Title: SPTY2D1, Protein SPT2 homolog in Homo sapiens

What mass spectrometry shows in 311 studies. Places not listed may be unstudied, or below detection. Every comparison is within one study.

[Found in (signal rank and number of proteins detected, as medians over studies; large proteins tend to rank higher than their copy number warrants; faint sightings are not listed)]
• testis | rank 460 of 2000 (1 study)
• JJN-3 cells | rank 1200 of 8400 (1 study)
• jejunal enterocytes | rank 1000 of 6200 (1 study)
• NCI-H929 cells | rank 1400 of 8500 (1 study)
• trophectoderm-like cells | rank 1800 of 8600 (1 study)
• GP2d cells | rank 1800 of 6200 (1 study)
• A549-ACE2 cells | rank 1900 of 6300 (1 study)
• D283 Med cells | rank 2400 of 9600 (1 study)
• BT-20 cells | rank 2300 of 8100 (1 study)
• metastatic pancreatic ductal adenocarcinoma tumor | rank 2200 of 7000 (1 study)
• OCI-Ly1 cells | rank 2400 of 7900 (1 study)
• KM12 cells | rank 2000 of 5500 (2 studies, 1100 to 3000)
• A549-ACE2 cells (Homo sapiens with Severe acute respiratory syndrome coronavirus 2) | rank 2200 of 6300 (1 study)
• VL-17A cells | rank 2200 of 6100 (1 study)
• KBM-7 cells | rank 2500 of 7500 (1 study)
• SNU-C5 cells (Homo sapiens with Escherichia coli) | rank 2700 of 9100 (1 study)
• BLM cells | rank 2500 of 7700 (1 study)
• NALM-6 cells | rank 2600 of 8100 (1 study)
• SNU-C5 cells | rank 2600 of 8000 (1 study)
• RC-K8 cells | rank 2600 of 7800 (1 study)
• SK-MEL-28 cells | rank 2500 of 7000 (2 studies, 1700 to 3200)
• SK-MEL-147 cells | rank 2700 of 8000 (1 study)
• RCC4 cells | rank 2400 of 6300 (1 study)
• NCI-H660 cells | rank 3000 of 9500 (1 study)
• A549 cells (Homo sapiens with Influenza A virus) | rank 2800 of 8600 (3 studies, 2400 to 3900)
• AMO-1 cells | rank 1600 of 2600 (1 study)
• MD55A3 cells | rank 2800 of 7700 (1 study)
• NCI-H1975 cells | rank 2900 of 7900 (1 study)
• LNCaP AI cells | rank 2700 of 6700 (1 study)
• urothelial cells (Homo sapiens with BK polyomavirus) | rank 2800 of 7500 (1 study)
• urothelial cells | rank 2800 of 7500 (1 study)
• RKO cells | rank 2700 of 7000 (3 studies, 2100 to 3500)
• SEM cells | rank 3000 of 8100 (1 study)
• HMC3 cells | rank 3000 of 8100 (2 studies, 2200 to 3800)
• Huh7 cells (Homo sapiens with MERS coronavirus) | rank 2800 of 6900 (1 study)
• 22Rv1 cells | rank 2500 of 5400 (2 studies, 1100 to 3900)
• Huh7 cells (Homo sapiens with Severe acute respiratory syndrome coronavirus 2) | rank 3000 of 7600 (1 study)
• NCI-H1568 cells | rank 3000 of 7200 (1 study)
• 293T cells | rank 3100 of 7600 (1 study)
• T-ALL cells | rank 3200 of 7500 (1 study)
• LS180 cells | rank 3800 of 11000 (1 study)
• MM.1S cells | rank 2700 of 5400 (3 studies, 2500 to 3300)
• CD8+ CAR-T cells | rank 2900 of 6400 (1 study)
• 293T cells (Homo sapiens with Severe acute respiratory syndrome coronavirus 2) | rank 3200 of 7600 (1 study)
• OVCAR-8 cells | rank 3000 of 6600 (1 study)
• SU.86.86 cells | rank 3300 of 7900 (1 study)
• renal proximal tubular epithelial cells | rank 3200 of 7500 (1 study)
• U937 cells | rank 3200 of 7300 (1 study)
• skeletal muscle fibers | rank 2100 of 3200 (1 study)
• renal proximal tubular epithelial cells (Homo sapiens with BK polyomavirus) | rank 3300 of 7500 (1 study)
• embryonic stem cells | rank 3700 of 9300 (2 studies, 3600 to 3700)
• HaCaT cells (Homo sapiens with Human alphaherpesvirus 1) | rank 2900 of 5800 (1 study)
• LNCaP cells | rank 3600 of 8800 (1 study)
• KYSE-270 cells | rank 3500 of 8300 (1 study)
• bone marrow mesenchymal stem cells | rank 3200 of 7100 (1 study)
• EGI-1 cells | rank 3000 of 5800 (1 study)
• Huh7 cells | rank 3400 of 7600 (7 studies, 2800 to 5000)
• Flp-In T-REx 293 cells | rank 3500 of 8300 (1 study)
• HCT-15 cells | rank 2900 of 5400 (1 study)
• A431 cells | rank 3500 of 8000 (2 studies, 3100 to 3900)
• Huh7 cells (Homo sapiens with SARS coronavirus) | rank 3200 of 6500 (1 study)
• HEK293T cells | rank 3400 of 7000 (16 studies, middle half 2700 to 4100)
• HAP1 cells | rank 3400 of 7200 (7 studies, 1400 to 5700)
• KM12L4a cells | rank 3100 of 5600 (1 study)
• MOLT-4 cells | rank 3100 of 5600 (2 studies, 2300 to 3800)
• colorectal cancer organoids | rank 3200 of 6200 (1 study)
• BeWo b30 cells | rank 2600 of 4000 (1 study)
• KCNR cells | rank 3900 of 8700 (1 study)
• HLE-B3 cells | rank 2800 of 4600 (1 study)
• kidney tubular epithelial cells | rank 4000 of 9200 (1 study)
• cholangiocytes | rank 3600 of 7500 (1 study)
• SK-OV-3 cells | rank 2600 of 3900 (1 study)
• HFFF-TERT fibroblasts (Homo sapiens with Human betaherpesvirus 5) | rank 3500 of 7000 (2 studies, 3200 to 3900)
• HCT116 cells | rank 3400 of 6500 (18 studies, middle half 2900 to 3900)
• colon cancer cells | rank 3300 of 6100 (1 study)
• PC-3 cells | rank 3700 of 7600 (3 studies, 3300 to 4300)
• embryoid bodies | rank 3600 of 7200 (1 study)
• OVCAR-3 cells | rank 3900 of 8700 (2 studies, 3400 to 4500)
• SK-BR-3 cells | rank 3200 of 5700 (2 studies, 2600 to 3800)
• A375 cells | rank 3700 of 7400 (4 studies, 1800 to 5400)
• giant cell tumor of bone cells | rank 3600 of 7000 (1 study)
• HaCaT cells | rank 3800 of 7700 (2 studies, 2900 to 4600)
• prostate cancer cells | rank 4200 of 9600 (1 study)
• LPS141 cells | rank 3900 of 8200 (1 study)
• fibroblasts (Homo sapiens with Murine respirovirus) | rank 3700 of 7300 (1 study)
• cancer cell lines | rank 3600 of 6900 (2 studies, 3500 to 3800)
• Jurkat cells | rank 3800 of 7500 (7 studies, 3000 to 5200)
• Calu-3 cells (Homo sapiens with Severe acute respiratory syndrome coronavirus 2) | rank 3700 of 7400 (3 studies, 2800 to 4800)
• MCF7 and T47D cells | rank 3700 of 7400 (1 study)
• N/TERT-1 keratinocytes | rank 3600 of 6900 (1 study)
• THP-1 cells | rank 3500 of 6300 (4 studies, 2900 to 3900)
• foreskin fibroblasts | rank 3700 of 7200 (1 study)
• MDA-MB-231 cells | rank 3700 of 7100 (8 studies, middle half 3300 to 4400)
• HEK293A cells | rank 2900 of 4400 (1 study)
• cultured cancer cells | rank 4000 of 8300 (1 study)
• mesenchymal stem cells | rank 3700 of 6900 (2 studies, 3100 to 4300)
• QBI-293 cells | rank 3700 of 7000 (1 study)
• MIA PaCa-2 cells | rank 3700 of 6900 (4 studies, 3200 to 4400)
• MAST109 cells | rank 4100 of 8700 (1 study)
• iPSC-derived cardiomyocytes | rank 4700 of 11000 (1 study)
• Calu-3 cells | rank 3800 of 7400 (2 studies, 2900 to 4800)
• lymphoma cell lines | rank 4300 of 9100 (1 study)
• HT-29 cells | rank 4100 of 8300 (4 studies, 1400 to 4600)
• ERα-CALUX cells | rank 3100 of 4700 (1 study)
• ovarian clear cell carcinoma cells | rank 3500 of 6100 (1 study)
• Merkel cell carcinoma xenograft tumor (Homo sapiens with Mus musculus) | rank 4600 of 11000 (1 study)
• BT-474 cells | rank 3900 of 7700 (2 studies, 3800 to 4100)
• A549 cells | rank 3800 of 7300 (14 studies, middle half 3300 to 4300)
• T-REx-293 cells | rank 4300 of 8900 (1 study)
• KMS-34 cells | rank 3100 of 4700 (1 study)
• Caco-2 cells | rank 3300 of 5200 (3 studies, 1200 to 3600)
• H441 cells | rank 4000 of 7700 (2 studies, 3500 to 4600)
• HFFF-TERT fibroblasts (Homo sapiens with human cytomegalovirus) | rank 3900 of 7300 (1 study)
• MCF-7 cells | rank 4000 of 7600 (10 studies, middle half 3100 to 4700)
• Caco-2 cells (Homo sapiens with Severe acute respiratory syndrome coronavirus 2) | rank 3300 of 5200 (3 studies, 1300 to 3600)
• SW480 cells | rank 3800 of 6800 (4 studies, 2900 to 5300)
• cancer-associated fibroblasts | rank 3700 of 6400 (1 study)
• K562 cells | rank 4100 of 7700 (9 studies, middle half 3800 to 4100)
• HT-1080 cells | rank 4300 of 8500 (2 studies, 4100 to 4500)
• MEL202 R625G-DEG cells | rank 4200 of 7900 (1 study)
• DLD-1 cells | rank 4500 of 9300 (2 studies, 3600 to 5500)
• HFFF2 cells (Homo sapiens with Human betaherpesvirus 5) | rank 3900 of 6800 (1 study)
• stem cell-derived islets | rank 3200 of 4700 (1 study)
• fibroblasts (Homo sapiens with Human betaherpesvirus 5) | rank 3900 of 6900 (1 study)
• SK-MEL-2 cells | rank 3800 of 6600 (1 study)
• osteosarcoma cells | rank 4000 of 7100 (1 study)
• CD4+ T cells | rank 4200 of 7700 (2 studies, 3000 to 5400)
• OE33 cells | rank 3500 of 5500 (1 study)
• HL-60 cells | rank 3600 of 5600 (2 studies, 3500 to 3700)
• HEK293 cells | rank 4100 of 7300 (16 studies, middle half 3500 to 4400)
• MDA-MB-468 cells | rank 4500 of 8800 (2 studies, 4400 to 4600)
• osteoblasts | rank 4100 of 7100 (1 study)
• gastric cancer cell lines | rank 4200 of 7500 (1 study)
• hTERT RPE-1 cells | rank 4100 of 7100 (1 study)
• PEO1 cells | rank 3900 of 6300 (1 study)
• SD-1 cells | rank 3700 of 5700 (1 study)
• SKM-1 cells | rank 3800 of 6000 (1 study)
• OCI-AML3 cells | rank 3800 of 6000 (1 study)
• induced hepatocytes | rank 3800 of 5900 (1 study)
• kidney endothelial cells | rank 4600 of 8500 (1 study)
• A375R cells | rank 3800 of 5600 (1 study)
• OPM-2 cells | rank 4500 of 8100 (1 study)
• brain endothelial cells | rank 4600 of 8500 (1 study)
• TIG-3 cells | rank 4100 of 6700 (1 study)
• 2-cell embryo | rank 3900 of 6100 (1 study)
• colon organoids | rank 4400 of 7500 (1 study)
• MV4-11 cells | rank 4400 of 7400 (3 studies, 4000 to 4700)
• MDA-MB-231-LM2 cells | rank 3800 of 5600 (1 study)
• SH-SY5Y cells | rank 4800 of 8700 (7 studies, 3400 to 5300)
• SK-N-BE(2) cells (Homo sapiens with Human alphaherpesvirus 3) | rank 3800 of 5600 (1 study)
• glioma stem cells | rank 4700 of 8500 (2 studies, 2800 to 6600)
• Mast97 cells | rank 4800 of 8700 (1 study)
• bone marrow plasma cells | rank 3900 of 5900 (1 study)
• glioblastoma cells | rank 4800 of 8700 (2 studies, 4400 to 5200)
• IMR-90 cells | rank 4400 of 7500 (1 study)
• 1321N1 cells | rank 5300 of 11000 (1 study)
• fibroblasts | rank 4400 of 7300 (3 studies, 3700 to 4500)
• U2OS cells | rank 4500 of 7600 (5 studies, 2800 to 4900)
• neural progenitor cells | rank 4500 of 7500 (2 studies, 3900 to 5000)
• NCI-H2030 cells | rank 4600 of 7900 (1 study)
• TT cells | rank 4700 of 8100 (1 study)
• LP-1 cells | rank 4700 of 8100 (1 study)
• HepG2 cells | rank 4800 of 8200 (8 studies, middle half 4200 to 5100)
• valve interstitial cells | rank 4600 of 7600 (1 study)
• SW620 cells | rank 4500 of 7200 (2 studies, 4200 to 4900)
• lung endothelial cells | rank 4900 of 8500 (1 study)
• NB1 cells | rank 4900 of 8300 (2 studies, 4000 to 5800)
• OV231 cells | rank 4600 of 7200 (1 study)
• prostate cancer organoids | rank 4500 of 7100 (1 study)
• germinal vesicle oocytes | rank 4200 of 6000 (1 study)
• SKOV3-IP1 cells | rank 4300 of 6300 (1 study)
• MEG-01 cells | rank 4700 of 7400 (1 study)
• Ramos cells | rank 4500 of 6800 (1 study)
• aortic endothelial cells | rank 5100 of 8600 (1 study)
• PANC-1 cells | rank 5000 of 8200 (2 studies, 4500 to 5500)
• A549 cells (Homo sapiens with Simian adenovirus Y25 with Severe acute respiratory syndrome coronavirus 2) | rank 4400 of 6400 (1 study)
• BJ-5ta cells | rank 4500 of 6400 (1 study)
• H460 cells | rank 4500 of 6500 (1 study)
• LS1034 cells | rank 5000 of 7900 (1 study)
• endothelial colony forming cells | rank 5100 of 8300 (1 study)
• HUVEC | rank 5300 of 8900 (2 studies, 5300 to 5400)
• HFFF2 cells | rank 4600 of 6700 (1 study)
• induced pluripotent stem cells | rank 5000 of 7900 (9 studies, middle half 3700 to 5300)
• VCaP cells | rank 4800 of 7100 (1 study)
• articular chondrocytes | rank 4900 of 7200 (1 study)
• ARPE-19 cells | rank 5200 of 8300 (1 study)
• SK-N-BE(2) cells | rank 5200 of 7600 (1 study)
• blood outgrowth endothelial cells | rank 5500 of 8300 (1 study)
• cardiac endothelial cells | rank 5500 of 8400 (1 study)
• SW1463 cells | rank 5700 of 8600 (1 study)
• ovarian tumor | rank 5800 of 8900 (1 study)
• liver endothelial cells | rank 5700 of 8400 (1 study)
• PSN1 cells | rank 6100 of 8900 (1 study)

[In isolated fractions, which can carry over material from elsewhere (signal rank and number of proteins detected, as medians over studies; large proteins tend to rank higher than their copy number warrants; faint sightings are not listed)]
• HCT116 cells, nucleoli | rank 160 of 970 (1 study)
• Huh7 cells, nucleus | rank 520 of 4200 (1 study)
• foreskin fibroblasts, nucleus | rank 1100 of 4500 (1 study)

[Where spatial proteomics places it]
• nucleus | U2OS cells, NCI-H1568 cells, NCI-H1975 cells, NCI-H2009 cells, NCI-H727 cells, Flp-In 293 cells, HEK293 cells, SGBS preadipocytes
• high-density nucleosol, including ribosome | HCC827 cells, MCF7 cells, NCI-H322 cells, U251 cells

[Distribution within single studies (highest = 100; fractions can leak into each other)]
• HT-29 cells 100, RKO cells 68, induced pluripotent stem cells 45
• SU.86.86 cells 100, KYSE-270 cells 92, TT cells 44, COR-L24 cells 19
• BLM cells 100, SK-MEL-147 cells 91, NCI-H1975 cells 82, A431 cells 75, down to NCI-H2030 cells 29

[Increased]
• human A375 melanoma cells; CR-1-31-B (10 nM, 36 h) vs DMSO: 2.3× (n=4)
• BRAF-inhibitor-resistant human A375R melanoma cells selected with PLX4032; CR-1-31-B (10 nM, 36 h) vs DMSO: 2× (n=4)
• human A549 cells; NS1 G184R vs NS1 G184 virus (F103/M106 background): 3× (n=6)
• human A549 cells; NS1 G184R vs NS1 G184 virus (dsRNA-binding mutant, F103/M106 background): 1.7× (n=6)
• human A549 cells; influenza A virus infection (18 h) vs mock: 1.6× (n=3)
• primary B cells isolated from human peripheral blood and cultured; EBV infection (2 days) vs uninfected: 2× (n=3)
• primary B cells isolated from human peripheral blood and cultured; EBV infection (4 days) vs uninfected: 1.9× (n=3)
• primary B cells isolated from human peripheral blood and cultured; EBV infection (7 days) vs uninfected: 1.8× (n=3)
• primary B cells isolated from human peripheral blood and cultured; EBV infection (14 days) vs uninfected: 1.9× (n=3)
• primary B cells isolated from human peripheral blood and cultured; EBV infection (28 days) vs uninfected: 1.9× (n=3)
• cultured human cells; covalent PIN1 inhibitor CL41 vs DMSO: 1.4× (n=2)
• cultured human cells; covalent PIN1 inhibitor CL71 vs DMSO: 1.3× (n=2)
• human HEK293T cells; chronic heat stress 39 °C for 1 day vs 37 °C, wild type: 1.6× (n=3)
• human HFFF-TERT fibroblasts; MG132 (from 2 h after infection) vs no MG132, in vaccinia virus infection at 12 h: 1.8× (n=3)
• human HT-1080 fibrosarcoma cells; elesclomol with CuCl2 vs vehicle (DMSO): 2.2× (n=3)
• human HT-1080 cells; NCGC-6782 (1 µM, 24 h) vs DMSO: 1.7× (n=4)
• human HT-29 colorectal adenocarcinoma cells; 50 µM mitragynine (24 h) vs DMSO vehicle: 2.9× (n=5)
• human induced pluripotent stem cells 201B7 vs human dermal fibroblasts HDF1388 in culture; iPSC 201B7 vs parental dermal fibroblasts: 3.5× (n=3)
• human induced pluripotent stem cells differentiated into keratinocytes in culture; passage 0 vs day 17 of differentiation: 2× (n=5)
• human Ff-I01 iPSCs differentiated into hepatocyte-like cells in 2D culture; day 4 of differentiation vs day 0 iPSCs: 2.3× (n=2)
• human Ff-I01 iPSCs differentiated into hepatocyte-like cells in 2D culture; day 7 of differentiation vs day 0 iPSCs: 3.5× (n=3)
• human Ff-I01 iPSCs differentiated into hepatocyte-like cells in 2D culture; day 9 of differentiation vs day 0 iPSCs: 2.6× (n=3)
• human Ff-I01 iPSCs differentiated into hepatocyte-like cells in 2D culture; day 11 of differentiation vs day 0 iPSCs: 2.3× (n=3); this study has 3 more such comparisons
• human Jurkat T cells; activation for 18 h vs unstimulated: 1.9× (n=3)
• human K562 leukemia cells; CDS2 knockout vs control sgRNA: 1.7× (n=4)
• immortalized human KM155C25 skeletal muscle satellite cells; differentiation day 3 (72 h) vs proliferating myoblasts (day -1): 1.4× (n=3)
• immortalized human KM155C25 skeletal muscle satellite cells; differentiation day 4 (96 h) vs proliferating myoblasts (day -1): 1.5× (n=3)
• early-stage non-small cell lung cancer tumours; large cell neuroendocrine carcinoma vs adenocarcinoma: 1.4× (n=10)
• IL-2 expanded human MAIT cells isolated from blood and cultured; stimulation (anti-CD3/CD28, IL-12, IL-18, 18 h) vs IL-2 only: 2.8× (n=4)
• human PaTu-8988T pancreatic cancer cells; 5 uM brequinar (24 h) vs DMSO: 1.4× (n=3)
• laser-microdissected cells from formalin-fixed prostate tissue of a patient with signet ring cell carcinoma; signet ring carcinoma cells vs non-cancerous epithelial cells: 1.9× (n=3)
• human induced pluripotent stem cell-derived retinal pigment epithelium monolayers; 12 h after enzymatic dissociation vs undissociated monolayer: 1.9× (n=3)
• human induced pluripotent stem cell-derived retinal pigment epithelium monolayers; 48 h after enzymatic dissociation vs undissociated monolayer: 1.4× (n=3)
• in vitro differentiated human SGBS adipocytes; rosiglitazone vs DMSO (8 days): 1.8× (n=3)
• in vitro differentiated human SGBS adipocytes; 10 µM TBBPA vs DMSO (8 days): 1.7× (n=4)
• in vitro differentiated human SGBS adipocytes; 10 µM TBBPS vs DMSO (8 days): 1.8× (n=4)
• in vitro differentiated human SGBS adipocytes; 10 µM TCBPA vs DMSO (8 days): 1.5× (n=4)
• human SK-N-BE2 neuroblastoma cells; VZV infection (30 h) vs uninfected: 1.7× (n=4)
• formalin-fixed paraffin-embedded testis biopsies from men with azoospermia; Sertoli cell only syndrome vs obstructive azoospermia with normal spermatogenesis: 2.5× (n=9)

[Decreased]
• human Calu-3 cells; SARS-CoV-2 infection (24 h) vs mock: 1.7× (n=3)
• 10-week cortical organoids differentiated from human induced pluripotent stem cells vs human induced pluripotent stem cells (UCLiOO017-A-1 line); cortical organoids (IDMA medium) vs undifferentiated iPSCs: quantified only in iPSC (n=3)
• cultured human cells (FamC set); Torin vs DMSO: 1.4× (n=4)
• human HEK cells with inducible His-tagged SPG7; doxycycline-induced SPG7 E409Q vs uninduced (DMSO): 1.8× (n=5)
• CD34-positive hematopoietic stem cells from mobilized peripheral blood of healthy donors, expanded in vitro; 14 days on 3D PDMS scaffolds vs day 0: 2.5× (n=4)
• human HL-60 acute myeloid leukemia cells; venetoclax-azacitidine resistant subline vs parental: 4.1× (n=4)
• human HMC3 microglial cells; Torin2 (24 h) vs DMSO: 1.5× (n=3)
• human HT-1080 cells; PSTK knockout vs wild type: 2.2× (n=5)
• proliferative early-passage human IMR90 lung fibroblasts; Inflachromene (5 days) vs untreated: 1.6× (n=3)
• proliferative early-passage human IMR90 lung fibroblasts; serum starvation (0.01% FBS, 1 day) vs complete medium: 1.6× (n=3)
• human hiPSC-derived Ngn2-induced neurons vs human hiPSCs; Ngn2-induced neurons (18 days) vs hiPSCs: 4.4× (n=2)
• H9 human embryonic stem cells differentiating into induced neurons by NGN2 induction; day 6 vs day 0 of neuronal differentiation: 1.6× (n=2)
• H9 human embryonic stem cells differentiating into induced neurons by NGN2 induction; day 8 vs day 0 of neuronal differentiation: 2× (n=2)
• H9 human embryonic stem cells differentiating into induced neurons by NGN2 induction; day 10 vs day 0 of neuronal differentiation: 2.4× (n=2)
• H9 human embryonic stem cells differentiating into induced neurons by NGN2 induction; day 12 vs day 0 of neuronal differentiation: 2.3× (n=2)
• human iPSC-derived cells carrying doxycycline-inducible NGN2, cultured feeder-free; day 7 of neuronal induction vs undifferentiated iPSCs: quantified only in iPSC (n=3)
• human iPSC-derived cells carrying doxycycline-inducible NGN2, cultured feeder-free; day 14 of neuronal induction vs undifferentiated iPSCs: quantified only in iPSC (n=3)
• human induced pluripotent stem cells differentiated into keratinocytes in culture; day 17 of differentiation vs day 0: 1.7× (n=5)
• human KOLF2.1J iPSCs differentiated into neurons in culture; day 7 of neuronal differentiation vs undifferentiated iPSCs: 3.4× (n=5)
• human KOLF2.1J iPSCs differentiated into neurons in culture; day 10 of neuronal differentiation vs undifferentiated iPSCs: 7.3× (n=5)
• human KOLF2.1J iPSCs differentiated into neurons in culture; day 28 of neuronal differentiation vs undifferentiated iPSCs: quantified only in day 0 (n=5)
• human MDA-MB-231 breast cancer cells; palbociclib (7 days) vs DMSO, in serum-containing medium: 2.1× (n=2)
• human MDA-MB-231 breast cancer cells; palbociclib (7 days) vs DMSO, serum-free medium for the last 24 h: 1.7× (n=3)
• human PaTu-8902 pancreatic cancer cells; 5 uM brequinar (7 days) vs DMSO: 1.6× (n=3)
• human RWPE-1 benign prostate epithelial cells; KSFM vs MEM culture medium in RWPE-1 cells: 1.5× (n=3)
• human SH-SY5Y neuroblastoma cells; differentiated vs undifferentiated, wild type: 2.7× (n=3)
• human SU-DHL-6 diffuse large B cell lymphoma cells; DOT1L inhibitor plus EZH2 inhibitor vs DMSO: 1.6× (n=4)
• PMA-differentiated human THP-1 macrophages; MVA infection (12 h) vs mock-infected (12 h): 1.8× (n=2)
• PMA-differentiated human THP-1 macrophages; MVA infection with cytosine arabinoside (12 h) vs mock-infected (12 h): 1.4× (n=2)
• PMA-differentiated human THP-1 macrophages; heat-inactivated MVA (12 h) vs mock-infected (12 h): 1.4× (n=2)

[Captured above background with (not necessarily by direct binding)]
• streptavidin pull-downs of biotinylated proteins from human A549 cells expressing BRD9-TurboID vs streptavidin pull-downs of biotinylated proteins from human A549 cells expressing mCherry-TurboID; BRD9-TurboID vs mCherry-TurboID control: 3.6× (n=3)
• anti-p62 immunoprecipitates from human A549 cells vs IgG control immunoprecipitates from human A549 cells; p62 pull-down vs IgG control, untreated cells: 3.5× (n=4)
• streptavidin pull-downs of biotinylated proteins from fixed human cultured cells; XIST RNA FISH+ labeling vs control: 2.4× (n=3)
• tagged-bait pull-downs from human Flp-In T-REx 293 cells; ADAR1 p110 wild-type bait vs GFP control bait, interferon treated: quantified only in p110 WT IFN (n=3)
• tagged-bait pull-downs from human Flp-In T-REx 293 cells; ADAR1 p150 wild-type bait vs GFP control bait, interferon treated: quantified only in p150 WT IFN (n=3)
• anti-IGF2BP3 or control IgG immunoprecipitates from human HCT116 cells; anti-IGF2BP3 pull-down vs control IgG, DMSO vehicle: 22× (n=3)
• anti-IGF2BP3 or control IgG immunoprecipitates from human HCT116 cells; anti-IGF2BP3 pull-down vs control IgG, tunicamycin: 16× (n=3)
• anti-IGF2BP3 or control IgG immunoprecipitates from human HCT116 cells; anti-IGF2BP3 pull-down with RNase wash vs control IgG, DMSO vehicle: 34× (n=3)
• streptavidin pull-downs of biotinylated proteins from human HEK293 Flp-In T-REx cells expressing Myc-UltraID constructs; full-length RNPS1-UltraID vs NLS-UltraID control: quantified only in RNPS1 full-length (n=4)
• anti-ADAR1 pull-downs from human Flp-In T-REx 293 cells vs anti-IgG pull-downs from human Flp-In T-REx 293 cells; anti-ADAR1 IP vs IgG IP: quantified only in ADAR1 IP (n=6)
• BioID proximity-labeling samples from human HEK293T cells; DDX21 wild-type BioID vs GFP BioID control: 2.6× (n=3)
• streptavidin pull-downs of biotinylated proteins from human HEK293T cells expressing BioID-Myc constructs; BioID-Myc-EYA4 pull-down vs BioID-Myc alone: 21× (n=4)
• anti-HA pull-downs from human HepG2-NTCP cells transfected with empty vector or HA-tagged hepatitis B virus core protein; HBc-HA pull-down vs empty vector control pull-down: quantified only in HBc-HA (n=3)
• ChIP pull-downs of crosslinked chromatin from human Jurkat cells; MYB ChIP vs IgG ChIP, both DMSO-treated: 2.1× (n=4)
• His6-tagged bait pull-downs on m-IMAC columns from human MCF-7 cell lysate; His6-Max pull-down vs His6-GFP control pull-down: 3.1× (n=3, technical repeats)
• Ni-NTA pull-downs of RNF4-TULIP2 constructs from human U2OS cells; RNF4-TULIP2 pull-down vs RNF4-TULIP2-ΔGG pull-down: quantified only in RNF4-TULIP2 (n=2)

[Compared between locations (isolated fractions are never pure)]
• Homo sapiens CD4+ T cells; nucleus vs cytosol, resting cells: 5.4× higher (n=3)
• Homo sapiens foreskin fibroblasts; nuclear vs cytoplasmic fraction, mock-infected: 8.5× higher (n=3)
• Homo sapiens HEK293F cells; nuclear fraction vs cytoplasmic fraction: quantified only in nucleus input (n=4)
• Homo sapiens; HT-29 cells vs iPSCs: 2.2× higher (n=3)
• Homo sapiens; RKO cells vs iPSCs: 1.5× higher (n=3)

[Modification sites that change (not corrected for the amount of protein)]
• K582 acetylation (Q68D10): human HAP1 cells; MS-275 (3 µM, 24 h) vs untreated: 1.3× lower (n=3)
• S470 phosphorylation (Q68D10): human 5637 bladder cancer cells; hypoxia and glucose deprivation vs normoxia and glucose-replete: 2.2× lower (n=3)
• S470 phosphorylation (Q68D10): human HCT116 cells; Salmonella infection (2 h) vs uninfected: 2× lower (n=3)
• S470 phosphorylation (Q68D10): human pancreatic ductal adenocarcinoma cells; copanlisib plus subasumstat (24 h) vs vehicle control (24 h): 1.9× lower (n=3)
• S470 phosphorylation (Q68D10): human SW-480 colorectal adenocarcinoma cells; LB-100 (4 µM, 12 h) vs untreated: 2.1× higher (n=4)
• S495 phosphorylation (Q68D10): human DLD-1 cells; 10% serum (10 min) vs untreated: 12× higher (n=4)
• S507 phosphorylation (Q68D10): human cardiac myocytes (HCM) in culture; 10% serum (10 min) vs untreated: 6.7× higher (n=4)